## sufA (Iron-sulfur cluster assembly protein SufA) in Escherichia coli

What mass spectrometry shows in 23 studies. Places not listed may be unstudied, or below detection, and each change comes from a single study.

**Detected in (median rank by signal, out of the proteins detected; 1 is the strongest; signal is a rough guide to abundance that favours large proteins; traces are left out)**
• biofilm	#720 of 2400 (1 study)
• cultured cells	#920 of 1900 (21 studies, middle half 860 to 1100)
• cultured cells (Escherichia coli with Escherichia virus T7)	#1900 of 2700 (1 study)

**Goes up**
• Escherichia coli BW25113 cells grown anaerobically in LB with nitrate; 2,2'-dipyridyl (iron chelation) vs no chelator, in tusA deletion: 9.4-fold (n=3)

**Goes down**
• Escherichia coli K-12 cells; editing-deficient IleRS vs wild-type IleRS, both with clpB deletion and valine added: 2.1-fold (n=4)
• Escherichia coli K-12 cells growing in LB; 90 min outgrowth vs stationary phase (0 min): 2.7-fold (n=2)
• Escherichia coli K-12 MG1655 cells grown in Gutnick minimal medium and nitrogen-starved for 24 h; hfq deletion vs wild type: 1.5-fold (n=3)
• Escherichia coli K-12 MG1655 cultures; lon E240K suppressor vs rnpA49 parent, both at 40 C: 1.5-fold (n=2)
• Escherichia coli K-12 MG1655 cultures; 5x rnpA49 amplification vs rnpA49 parent, both at 30 C: 1.4-fold (n=2)
• Escherichia coli K-12 MG1655 cultures; 5x rnpA49 amplification vs rnpA49 parent, both at 40 C: 2.4-fold (n=2)
• Escherichia coli BW25113 cells grown anaerobically in LB with nitrate; tusA deletion vs wild type: 4-fold (n=3)
• Escherichia coli BW25113 cells grown anaerobically in LB with nitrate; mnmA deletion vs wild type: 3.2-fold (n=3)
• Escherichia coli BW25113 cells grown in M9 minimal medium; glucose plus casamino acids vs glucose only, wild type: 2.3-fold (n=3)
• Escherichia coli BW25113 cells grown in M9 minimal medium; glucose plus casamino acids vs glucose only, argR deletion: 1.9-fold (n=3)
• Escherichia coli cells grown in M9 minimal medium; glucose plus casamino acids vs glucose only, strain LY177: 2.4-fold (n=3)